# CHLRE_01g050100v5, diaminopimelate decarboxylase in Chlamydomonas reinhardtii

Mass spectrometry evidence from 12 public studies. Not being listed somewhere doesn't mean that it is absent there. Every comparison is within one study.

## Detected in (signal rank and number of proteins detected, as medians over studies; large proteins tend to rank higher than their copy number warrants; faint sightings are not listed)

• cultured cells — rank 630 of 2600 (11 studies, middle half 570 to 850)

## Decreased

• Chlamydomonas reinhardtii CC-4349 cells grown photoautotrophically | very low CO2 (24 h) vs high CO2, in wild type | 1.9-fold (n=6)

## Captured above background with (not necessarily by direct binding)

• anti-HA pull-downs of plastid ribosomes (uL5c-HA) from Chlamydomonas reinhardtii CC-1690 cells vs anti-HA pull-downs from Chlamydomonas reinhardtii CC-1690 cells without HA-tagged protein | uL5c-HA pull-down vs untagged control, both at 25 °C | 16-fold (n=3)
• anti-HA pull-downs of plastid ribosomes (uL5c-HA) from Chlamydomonas reinhardtii CC-1690 cells vs anti-HA pull-downs from Chlamydomonas reinhardtii CC-1690 cells without HA-tagged protein | uL5c-HA pull-down vs untagged control, both after 15 min at 40 °C | 6.4-fold (n=3)